## RGD1559904 Protein RGD1559904 in Rattus norvegicus

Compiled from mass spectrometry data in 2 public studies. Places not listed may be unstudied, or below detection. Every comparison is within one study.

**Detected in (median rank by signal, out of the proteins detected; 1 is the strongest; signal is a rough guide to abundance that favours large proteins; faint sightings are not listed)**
R28 cells: no. 2000 of 4200 (1 study)

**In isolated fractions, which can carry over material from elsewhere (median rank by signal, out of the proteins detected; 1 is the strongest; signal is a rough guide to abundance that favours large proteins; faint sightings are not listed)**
L6 myoblasts, membranes: no. 1800 of 6200 (1 study)

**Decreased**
membrane-enriched fraction of rat L6 myoblast cell line differentiated into myotubes | 3 days of differentiation vs undifferentiated myoblasts | 1.7x (n=3)
membrane-enriched fraction of rat L6 myoblast cell line differentiated into myotubes | 7-day myotubes vs undifferentiated myoblasts | 2.3x (n=3)